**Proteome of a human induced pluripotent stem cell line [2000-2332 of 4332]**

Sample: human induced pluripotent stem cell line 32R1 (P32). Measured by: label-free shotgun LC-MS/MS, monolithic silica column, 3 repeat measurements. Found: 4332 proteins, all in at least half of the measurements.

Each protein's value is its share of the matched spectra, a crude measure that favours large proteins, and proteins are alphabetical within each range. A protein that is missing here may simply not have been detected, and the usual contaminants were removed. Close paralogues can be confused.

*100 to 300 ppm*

| symbol | accession | name |
| --- | --- | --- |
| AACS | Q86V21 | Acetoacetyl-CoA synthetase |
| ABRACL | Q9P1F3 | Costars family protein ABRACL |
| ACAD9 | Q9H845 | Complex I assembly factor ACAD9, mitochondrial |
| ACOT13 | Q9NPJ3 | Acyl-coenzyme A thioesterase 13 |
| AKR7A2 | O43488 | Aflatoxin B1 aldehyde reductase member 2 |
| AP3M1 | Q9Y2T2 | AP-3 complex subunit mu-1 |
| APLP2 | Q06481 | Amyloid beta precursor like protein 2 |
| APOO | Q9BUR5 | MICOS complex subunit MIC26 |
| ARPC3 | O15145 | Actin-related protein 2/3 complex subunit 3 |
| ATP5MF | P56134 | ATP synthase F(0) complex subunit f, mitochondrial |
| ATP6AP1 | Q15904 | V-type proton ATPase subunit S1 |
| ATP6V1G1 | O75348 | V-type proton ATPase subunit G 1 |
| BAZ2A | Q9UIF9 | Bromodomain adjacent to zinc finger domain protein 2A |
| CDC123 | O75794 | Translation initiation factor eIF2 assembly protein |
| CHEK1 | O14757 | Serine/threonine-protein kinase Chk1 |
| CLASP2 | O75122 | CLIP-associating protein 2 |
| CNOT9 | Q92600 | CCR4-NOT transcription complex subunit 9 |
| COL1A1 | P02452 | Collagen alpha-1(I) chain |
| CRTAP | O75718 | Cartilage-associated protein |
| CYB5A | P00167 | Cytochrome b5 |
| DARS2 | Q6PI48 | Aspartate--tRNA ligase, mitochondrial |
| DCUN1D1 | Q96GG9 | DCN1-like protein 1 |
| DIABLO | Q9NR28 | Diablo IAP-binding mitochondrial protein |
| DNPEP | Q9ULA0 | Aspartyl aminopeptidase |
| DTD1 | Q8TEA8 | D-aminoacyl-tRNA deacylase 1 |
| DYNLRB1 | Q9NP97 | Dynein light chain roadblock-type 1 |
| EHMT2 | Q96KQ7 | Histone-lysine N-methyltransferase EHMT2 |
| EIF4E2 | O60573 | Eukaryotic translation initiation factor 4E type 2 |
| EPB41L5 | Q9HCM4 | Band 4.1-like protein 5 |
| EXOC5 | O00471 | Exocyst complex component 5 |
| EXOSC6 | Q5RKV6 | Exosome complex component MTR3 |
| FSTL1 | Q12841 | Follistatin-related protein 1 |
| GALK1 | P51570 | Galactokinase |
| GFUS | Q13630 | GDP-L-fucose synthase |
| GLA | P06280 | Alpha-galactosidase A |
| GNL2 | Q13823 | Nucleolar GTP-binding protein 2 |
| GNS | P15586 | N-acetylglucosamine-6-sulfatase |
| HDHD2 | Q9H0R4 | Haloacid dehalogenase-like hydrolase domain-containing protein 2 |
| HIP1 | O00291 | Huntingtin-interacting protein 1 |
| ITSN1 | Q15811 | Intersectin-1 |
| KDM5B | Q9UGL1 | Lysine-specific demethylase 5B |
| KNTC1 | P50748 | Kinetochore-associated protein 1 |
| LGMN | Q99538 | Legumain |
| LRRFIP1 | Q32MZ4 | Leucine-rich repeat flightless-interacting protein 1 |
| LUC7L | Q9NQ29 | Putative RNA-binding protein Luc7-like 1 |
| MCU | Q8NE86 | Calcium uniporter protein, mitochondrial |
| MIA3 | Q5JRA6 | Transport and Golgi organization protein 1 homolog |
| MORF4L2 | Q15014 | Mortality factor 4-like protein 2 |
| NDUFA8 | P51970 | NADH dehydrogenase [ubiquinone] 1 alpha subcomplex subunit 8 |
| NDUFAF2 | Q8N183 | NADH dehydrogenase [ubiquinone] 1 alpha subcomplex assembly factor 2 |
| NIF3L1 | Q9GZT8 | NIF3-like protein 1 |
| NIT1 | Q86X76 | Deaminated glutathione amidase |
| NOB1 | Q9ULX3 | RNA-binding protein NOB1 |
| NOP16 | Q9Y3C1 | Nucleolar protein 16 |
| NPLOC4 | Q8TAT6 | Nuclear protein localization protein 4 homolog |
| NT5C | Q8TCD5 | 5'(3')-deoxyribonucleotidase, cytosolic type |
| NUCB2 | P80303 | Nucleobindin-2 |
| NUF2 | Q9BZD4 | Kinetochore protein Nuf2 |
| NUP43 | Q8NFH3 | Nucleoporin Nup43 |
| NUP58 | Q9BVL2 | Nucleoporin p58/p45 |
| NVL | O15381 | Nuclear valosin-containing protein-like |
| OCIAD2 | Q56VL3 | OCIA domain-containing protein 2 |
| ORC2 | Q13416 | Origin recognition complex subunit 2 |
| OSBPL8 | Q9BZF1 | Oxysterol-binding protein-related protein 8 |
| PALM2AKAP2 | Q9Y2D5 | PALM2-AKAP2 fusion protein |
| PAPOLA | P51003 | Poly(A) polymerase alpha |
| PC | P11498 | Pyruvate carboxylase, mitochondrial |
| PDIA5 | Q14554 | Protein disulfide-isomerase A5 |
| PDPR | Q8NCN5 | Pyruvate dehydrogenase phosphatase regulatory subunit, mitochondrial |
| PDXK | O00764 | Pyridoxal kinase |
| PEA15 | Q15121 | Astrocytic phosphoprotein PEA-15 |
| PHF3 | Q92576 | PHD finger protein 3 |
| POLA2 | Q14181 | DNA polymerase alpha subunit B |
| PSMG2 | Q969U7 | Proteasome assembly chaperone 2 |
| PTGIS | Q16647 | Prostacyclin synthase |
| PTPRF | P10586 | Receptor-type tyrosine-protein phosphatase F |
| PUS1 | Q9Y606 | Pseudouridylate synthase 1 homolog |
| RAB9A | P51151 | Ras-related protein Rab-9A |
| RACGAP1 | Q9H0H5 | Rac GTPase-activating protein 1 |
| RPL36 | Q9Y3U8 | Large ribosomal subunit protein eL36 |
| RPP40 | O75818 | Ribonuclease P protein subunit p40 |
| SH3BGRL3 | Q9H299 | SH3 domain-binding glutamic acid-rich-like protein 3 |
| SHMT1 | P34896 | Serine hydroxymethyltransferase, cytosolic |
| SKIC2 | Q15477 | Superkiller complex protein 2 |
| SMAD4 | Q13485 | Mothers against decapentaplegic homolog 4 |
| SMAP | O00193 | Small acidic protein |
| SMYD5 | Q6GMV2 | Protein-lysine N-trimethyltransferase SMYD5 |
| SSR1 | P43307 | Translocon-associated protein subunit alpha |
| STAU2 | Q9NUL3 | Double-stranded RNA-binding protein Staufen homolog 2 |
| STK24 | Q9Y6E0 | Serine/threonine-protein kinase 24 |
| STX8 | Q9UNK0 | Syntaxin-8 |
| TRIM33 | Q9UPN9 | E3 ubiquitin-protein ligase TRIM33 |
| TSNAX | Q99598 | Translin-associated protein X |
| TTF2 | Q9UNY4 | Transcription termination factor 2 |
| TXLNA | P40222 | Alpha-taxilin |
| VPS26A | O75436 | Vacuolar protein sorting-associated protein 26A |
| YME1L1 | Q96TA2 | ATP-dependent zinc metalloprotease YME1L1 |
| ZC3H4 | Q9UPT8 | Zinc finger CCCH domain-containing protein 4 |
| ZCCHC8 | Q6NZY4 | Zinc finger CCHC domain-containing protein 8 |

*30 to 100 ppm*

| gene | accession | name |
| --- | --- | --- |
| ACY1 | Q03154 | Aminoacylase-1 |
| ADK | P55263 | Adenosine kinase |
| AFG2A | Q8NB90 | ATPase family gene 2 protein homolog A |
| AK1 | P00568 | Adenylate kinase isoenzyme 1 |
| ANAPC7 | Q9UJX3 | Anaphase-promoting complex subunit 7 |
| ANXA4 | P09525 | Annexin A4 |
| APPL1 | Q9UKG1 | DCC-interacting protein 13-alpha |
| ARF6 | P62330 | ADP-ribosylation factor 6 |
| ARHGEF7 | Q14155 | Rho guanine nucleotide exchange factor 7 |
| ARID2 | Q68CP9 | AT-rich interactive domain-containing protein 2 |
| ARL1 | P40616 | ADP-ribosylation factor-like protein 1 |
| ARMC1 | Q9NVT9 | Armadillo repeat-containing protein 1 |
| ARPC5 | O15511 | Actin-related protein 2/3 complex subunit 5 |
| ARPC5L | Q9BPX5 | Actin-related protein 2/3 complex subunit 5-like protein |
| ASPSCR1 | Q9BZE9 | Tether containing UBX domain for GLUT4 |
| ATAD1 | Q8NBU5 | Outer mitochondrial transmembrane helix translocase |
| ATG3 | Q9NT62 | Ubiquitin-like-conjugating enzyme ATG3 |
| ATP6AP2 | O75787 | Renin receptor |
| ATP6V1E1 | P36543 | V-type proton ATPase subunit E 1 |
| ATRX | P46100 | Transcriptional regulator ATRX |
| BAX | Q07812 | Apoptosis regulator BAX |
| BCKDHA | P12694 | 2-oxoisovalerate dehydrogenase subunit alpha, mitochondrial |
| BOD1L1 | Q8NFC6 | Biorientation of chromosomes in cell division protein 1-like 1 |
| CAMKV | Q8NCB2 | CaM kinase-like vesicle-associated protein |
| CBL | P22681 | E3 ubiquitin-protein ligase CBL |
| CD276 | Q5ZPR3 | CD276 antigen |
| CDC16 | Q13042 | Cell division cycle protein 16 homolog |
| CDK5RAP3 | Q96JB5 | CDK5 regulatory subunit-associated protein 3 |
| CDK9 | P50750 | Cyclin-dependent kinase 9 |
| CEP170 | Q5SW79 | Centrosomal protein of 170 kDa |
| CHAF1B | Q13112 | Chromatin assembly factor 1 subunit B |
| CHMP2A | O43633 | Charged multivesicular body protein 2a |
| CHTF18 | Q8WVB6 | Chromosome transmission fidelity protein 18 homolog |
| CISD2 | Q8N5K1 | CDGSH iron-sulfur domain-containing protein 2 |
| CLU | P10909 | Clusterin |
| CMTR1 | Q8N1G2 | Cap-specific mRNA (nucleoside-2'-O-)-methyltransferase 1 |
| COIL | P38432 | Coilin |
| COL18A1 | P39060 | Collagen alpha-1(XVIII) chain |
| COL6A1 | P12109 | Collagen alpha-1(VI) chain |
| COLGALT1 | Q8NBJ5 | Procollagen galactosyltransferase 1 |
| CPOX | P36551 | Oxygen-dependent coproporphyrinogen-III oxidase, mitochondrial |
| CRNKL1 | Q9BZJ0 | Crooked neck-like protein 1 |
| CWC27 | Q6UX04 | Spliceosome-associated protein CWC27 homolog |
| CZIB | Q9NWV4 | CXXC motif containing zinc binding protein |
| DAD1 | P61803 | Dolichyl-diphosphooligosaccharide--protein glycosyltransferase subunit DAD1 |
| DBNL | Q9UJU6 | Drebrin-like protein |
| DCTN3 | O75935 | Dynactin subunit 3 |
| DCTN4 | Q9UJW0 | Dynactin subunit 4 |
| DERL1 | Q9BUN8 | Derlin-1 |
| DHX38 | Q92620 | Pre-mRNA-splicing factor ATP-dependent RNA helicase PRP16 |
| DHX8 | Q14562 | ATP-dependent RNA helicase DHX8 |
| DNAJC13 | O75165 | DnaJ homolog subfamily C member 13 |
| DNAJC3 | Q13217 | DnaJ homolog subfamily C member 3 |
| DRAP1 | Q14919 | Dr1-associated corepressor |
| DTYMK | P23919 | Thymidylate kinase |
| DYNLT1 | P63172 | Dynein light chain Tctex-type 1 |
| EFHD2 | Q96C19 | EF-hand domain-containing protein D2 |
| EIF1 | P41567 | Eukaryotic translation initiation factor 1 |
| ERCC6L | Q2NKX8 | DNA excision repair protein ERCC-6-like |
| ERMP1 | Q7Z2K6 | Endoplasmic reticulum metallopeptidase 1 |
| EXOC1 | Q9NV70 | Exocyst complex component 1 |
| EXOC2 | Q96KP1 | Exocyst complex component 2 |
| EXOC7 | Q9UPT5 | Exocyst complex component 7 |
| FADD | Q13158 | FAS-associated death domain protein |
| FADS2 | O95864 | Acyl-CoA 6-desaturase |
| FAH | P16930 | Fumarylacetoacetase |
| FAM136A | Q96C01 | Protein FAM136A |
| FAM3C | Q92520 | Protein FAM3C |
| FAM98A | Q8NCA5 | Protein FAM98A |
| FAU | P62861 | Ubiquitin-like FUBI-ribosomal protein eS30 fusion protein |
| FRG1 | Q14331 | Protein FRG1 |
| FTH1 | P02794 | Ferritin heavy chain |
| GAPVD1 | Q14C86 | GTPase-activating protein and VPS9 domain-containing protein 1 |
| GFPT2 | O94808 | Glutamine--fructose-6-phosphate aminotransferase [isomerizing] 2 |
| GLRX5 | Q86SX6 | Glutaredoxin-related protein 5, mitochondrial |
| GLUL | P15104 | Glutamine synthetase |
| GLYR1 | Q49A26 | Cytokine-like nuclear factor N-PAC |
| GOLGA2 | Q08379 | Golgin subfamily A member 2 |
| GPX4 | P36969 | Phospholipid hydroperoxide glutathione peroxidase GPX4 |
| GRPEL1 | Q9HAV7 | GrpE protein homolog 1, mitochondrial |
| GSPT2 | Q8IYD1 | Eukaryotic peptide chain release factor GTP-binding subunit ERF3B |
| GSS | P48637 | Glutathione synthetase |
| GTF2E1 | P29083 | General transcription factor IIE subunit 1 |
| GYS1 | P13807 | Glycogen [starch] synthase, muscle |
| HDGFL3 | Q9Y3E1 | Hepatoma-derived growth factor-related protein 3 |
| HMGA2 | P52926 | High mobility group protein HMGI-C |
| HMOX2 | P30519 | Heme oxygenase 2 |
| HPF1 | Q9NWY4 | Histone PARylation factor 1 |
| HSDL1 | Q3SXM5 | Inactive hydroxysteroid dehydrogenase-like protein 1 |
| HYPK | Q9NX55 | Huntingtin-interacting protein K |
| IMP4 | Q96G21 | U3 small nucleolar ribonucleoprotein protein IMP4 |
| IPO8 | O15397 | Importin-8 |
| KDM3A | Q9Y4C1 | Lysine-specific demethylase 3A |
| KDM5C | P41229 | Lysine-specific demethylase 5C |
| KIF20A | O95235 | Kinesin-like protein KIF20A |
| KIF2A | O00139 | Kinesin-like protein KIF2A |
| KRR1 | Q13601 | KRR1 small subunit processome component homolog |
| L1RE1 | Q9UN81 | LINE-1 retrotransposable element ORF1 protein |
| LAMP2 | P13473 | Lysosome-associated membrane glycoprotein 2 |
| LANCL1 | O43813 | Glutathione S-transferase LANCL1 |
| LIN7A | O14910 | Protein lin-7 homolog A |
| LLGL2 | Q6P1M3 | LLGL scribble cell polarity complex component 2 |
| LRWD1 | Q9UFC0 | Leucine-rich repeat and WD repeat-containing protein 1 |
| LSM1 | O15116 | U6 snRNA-associated Sm-like protein LSm1 |
| M6PR | P20645 | Cation-dependent mannose-6-phosphate receptor |
| MAD2L1 | Q13257 | Mitotic spindle assembly checkpoint protein MAD2A |
| MAP2K4 | P45985 | Dual specificity mitogen-activated protein kinase kinase 4 |
| MAPK14 | Q16539 | Mitogen-activated protein kinase 14 |
| MAPRE2 | Q15555 | Microtubule-associated protein RP/EB family member 2 |
| MBOAT7 | Q96N66 | Membrane-bound acylglycerophosphatidylinositol O-acyltransferase MBOAT7 |
| METTL16 | Q86W50 | RNA N(6)-adenosine-methyltransferase METTL16 |
| MICAL1 | Q8TDZ2 | [F-actin]-monooxygenase MICAL1 |
| MIOS | Q9NXC5 | GATOR2 complex protein MIOS |
| MIPEP | Q99797 | Mitochondrial intermediate peptidase |
| MMUT | P22033 | Methylmalonyl-CoA mutase, mitochondrial |
| MPDU1 | O75352 | Mannose-P-dolichol utilization defect 1 protein |
| MRPL12 | P52815 | Large ribosomal subunit protein bL12m |
| MRPL15 | Q9P015 | Large ribosomal subunit protein uL15m |
| MRPL19 | P49406 | Large ribosomal subunit protein bL19m |
| MTPN | P58546 | Myotrophin |
| MYCBP | Q99417 | c-Myc-binding protein |
| MYO18A | Q92614 | Unconventional myosin-XVIIIa |
| MYO1E | Q12965 | Unconventional myosin-Ie |
| NDUFAB1 | O14561 | Acyl carrier protein, mitochondrial |
| NDUFAF7 | Q7L592 | Protein arginine methyltransferase NDUFAF7, mitochondrial |
| NDUFB10 | O96000 | NADH dehydrogenase [ubiquinone] 1 beta subcomplex subunit 10 |
| NDUFS5 | O43920 | NADH dehydrogenase [ubiquinone] iron-sulfur protein 5 |
| NECTIN2 | Q92692 | Nectin-2 |
| NFS1 | Q9Y697 | Cysteine desulfurase |
| NIP7 | Q9Y221 | 60S ribosome subunit biogenesis protein NIP7 homolog |
| NTMT1 | Q9BV86 | N-terminal Xaa-Pro-Lys N-methyltransferase 1 |
| NUCKS1 | Q9H1E3 | Nuclear ubiquitous casein and cyclin-dependent kinase substrate 1 |
| NUDCD3 | Q8IVD9 | NudC domain-containing protein 3 |
| OARD1 | Q9Y530 | ADP-ribose glycohydrolase OARD1 |
| OGFOD1 | Q8N543 | Prolyl 3-hydroxylase OGFOD1 |
| OSBPL9 | Q96SU4 | Oxysterol-binding protein-related protein 9 |
| OTUD6B | Q8N6M0 | Deubiquitinase OTUD6B |
| PAK4 | O96013 | Serine/threonine-protein kinase PAK 4 |
| PFDN2 | Q9UHV9 | Prefoldin subunit 2 |
| PGM2L1 | Q6PCE3 | Glucose 1,6-bisphosphate synthase |
| PHIP | Q8WWQ0 | PH-interacting protein |
| PIN4 | Q9Y237 | Peptidyl-prolyl cis-trans isomerase NIMA-interacting 4 |
| PLBD2 | Q8NHP8 | Putative phospholipase B-like 2 |
| PLEKHA5 | Q9HAU0 | Pleckstrin homology domain-containing family A member 5 |
| POLR2D | O15514 | DNA-directed RNA polymerase II subunit RPB4 |
| POLR2H | P52434 | DNA-directed RNA polymerases I, II, and III subunit RPABC3 |
| POLR3C | Q9BUI4 | DNA-directed RNA polymerase III subunit RPC3 |
| POTEJ | P0CG39 | POTE ankyrin domain family member J |
| PPP1CC | P36873 | Serine/threonine-protein phosphatase PP1-gamma catalytic subunit |
| PPP3CA | Q08209 | Protein phosphatase 3 catalytic subunit alpha |
| PRKACA | P17612 | cAMP-dependent protein kinase catalytic subunit alpha |
| PRKAR1A | P10644 | cAMP-dependent protein kinase type I-alpha regulatory subunit |
| PRKAR2B | P31323 | cAMP-dependent protein kinase type II-beta regulatory subunit |
| PRPF38A | Q8NAV1 | Pre-mRNA-splicing factor 38A |
| PRPF38B | Q5VTL8 | Pre-mRNA-splicing factor 38B |
| PSMD10 | O75832 | 26S proteasome non-ATPase regulatory subunit 10 |
| PTPN12 | Q05209 | Tyrosine-protein phosphatase non-receptor type 12 |
| PTRH2 | Q9Y3E5 | Peptidyl-tRNA hydrolase 2, mitochondrial |
| RARS2 | Q5T160 | Probable arginine--tRNA ligase, mitochondrial |
| RBM22 | Q9NW64 | Pre-mRNA-splicing factor RBM22 |
| RBM42 | Q9BTD8 | RNA-binding protein 42 |
| RBPJ | Q06330 | Recombining binding protein suppressor of hairless |
| RCOR1 | Q9UKL0 | REST corepressor 1 |
| RMDN1 | Q96DB5 | Regulator of microtubule dynamics protein 1 |
| RNF213 | Q63HN8 | E3 ubiquitin-protein ligase RNF213 |
| RPAP1 | Q9BWH6 | RNA polymerase II-associated protein 1 |
| RPL35 | P42766 | Large ribosomal subunit protein uL29 |
| RPRD2 | Q5VT52 | Regulation of nuclear pre-mRNA domain-containing protein 2 |
| RRM2B | Q7LG56 | Ribonucleoside-diphosphate reductase subunit M2 B |
| RTCA | O00442 | RNA 3'-terminal phosphate cyclase |
| SDF4 | Q9BRK5 | 45 kDa calcium-binding protein |
| SEC22B | O75396 | Vesicle-trafficking protein SEC22b |
| SEC24A | O95486 | Protein transport protein Sec24A |
| SEC24D | O94855 | Protein transport protein Sec24D |
| SELENOF | O60613 | Selenoprotein F |
| SEPTIN10 | Q9P0V9 | Septin-10 |
| SH3BGRL | O75368 | Adapter SH3BGRL |
| SKA3 | Q8IX90 | Spindle and kinetochore-associated protein 3 |
| SLC7A5 | Q01650 | Large neutral amino acids transporter small subunit 1 |
| SMARCD2 | Q92925 | SWI/SNF-related matrix-associated actin-dependent regulator of chromatin subfamily D member 2 |
| SMG1 | Q96Q15 | Serine/threonine-protein kinase SMG1 |
| SMNDC1 | O75940 | Survival of motor neuron-related-splicing factor 30 |
| SNRPC | P09234 | U1 small nuclear ribonucleoprotein C |
| SNRPF | P62306 | Small nuclear ribonucleoprotein F |
| SNRPGP15 | A8MWD9 | Putative small nuclear ribonucleoprotein G-like protein 15 |
| SNX1 | Q13596 | Sorting nexin-1 |
| SNX27 | Q96L92 | Sorting nexin-27 |
| SPARC | P09486 | SPARC |
| SPART | Q8N0X7 | Spartin |
| SPATS2L | Q9NUQ6 | SPATS2-like protein |
| SPC24 | Q8NBT2 | Kinetochore protein Spc24 |
| SPC25 | Q9HBM1 | Kinetochore protein Spc25 |
| SPTLC2 | O15270 | Serine palmitoyltransferase 2 |
| SRPK2 | P78362 | SRSF protein kinase 2 |
| SUMO3 | P55854 | Small ubiquitin-related modifier 3 |
| SUPV3L1 | Q8IYB8 | ATP-dependent RNA helicase SUPV3L1, mitochondrial |
| TARS2 | Q9BW92 | Threonine--tRNA ligase, mitochondrial |
| TBCC | Q15814 | Tubulin-specific chaperone C |
| TCF25 | Q9BQ70 | Ribosome quality control complex subunit TCF25 |
| THOC1 | Q96FV9 | THO complex subunit 1 |
| THUMPD3 | Q9BV44 | tRNA (guanine(6)-N(2))-methyltransferase THUMP3 |
| THY1 | P04216 | Thy-1 membrane glycoprotein |
| TIMELESS | Q9UNS1 | Protein timeless homolog |
| TIMM8B | Q9Y5J9 | Mitochondrial import inner membrane translocase subunit Tim8 B |
| TMED4 | Q7Z7H5 | Transmembrane emp24 domain-containing protein 4 |
| TMTC3 | Q6ZXV5 | Protein O-mannosyl-transferase TMTC3 |
| TMX2 | Q9Y320 | Thioredoxin-related transmembrane protein 2 |
| TPD52 | P55327 | Tumor protein D52 |
| TRIM25 | Q14258 | E3 ubiquitin/ISG15 ligase TRIM25 |
| TRIP13 | Q15645 | Pachytene checkpoint protein 2 homolog |
| TRRAP | Q9Y4A5 | Transformation/transcription domain-associated protein |
| UBA5 | Q9GZZ9 | Ubiquitin-like modifier-activating enzyme 5 |
| UBE2E1 | P51965 | Ubiquitin-conjugating enzyme E2 E1 |
| UBE2V1 | Q13404 | Ubiquitin-conjugating enzyme E2 variant 1 |
| UCHL3 | P15374 | Ubiquitin carboxyl-terminal hydrolase isozyme L3 |
| UFM1 | P61960 | Ubiquitin-fold modifier 1 |
| UQCRB | P14927 | Cytochrome b-c1 complex subunit 7 |
| USP15 | Q9Y4E8 | Ubiquitin carboxyl-terminal hydrolase 15 |
| USP28 | Q96RU2 | Ubiquitin carboxyl-terminal hydrolase 28 |
| VCAN | P13611 | Versican core protein |
| VKORC1L1 | Q8N0U8 | Vitamin K epoxide reductase complex subunit 1-like protein 1 |
| VPS53 | Q5VIR6 | Vacuolar protein sorting-associated protein 53 homolog |
| VSNL1 | P62760 | Visinin-like protein 1 |
| WDR46 | O15213 | WD repeat-containing protein 46 |
| WDR5 | P61964 | WD repeat-containing protein 5 |
| WDR82 | Q6UXN9 | WD repeat-containing protein 82 |
| WTAP | Q15007 | Pre-mRNA-splicing regulator WTAP |
| YKT6 | O15498 | Synaptobrevin homolog YKT6 |
| YTHDC1 | Q96MU7 | YTH domain-containing protein 1 |
| ZC3H11A | O75152 | Zinc finger CCCH domain-containing protein 11A |
| ZMYM4 | Q5VZL5 | Zinc finger MYM-type protein 4 |
| ZNF185 | O15231 | Zinc finger protein 185 |
| ZNF207 | O43670 | BUB3-interacting and GLEBS motif-containing protein ZNF207 |
| ZNF217 | O75362 | Zinc finger protein 217 |